Phospho-2-dehydro-3-deoxyheptonate aldolase (aro-6), Neurospora crassa

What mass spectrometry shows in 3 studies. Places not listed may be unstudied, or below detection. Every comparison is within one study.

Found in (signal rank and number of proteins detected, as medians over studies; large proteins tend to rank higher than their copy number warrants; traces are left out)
  cultured cells; rank 240 of 3200 (2 studies, 220 to 260)
  mycelium; rank 320 of 3600 (1 study)
  conidia; rank 480 of 3600 (1 study)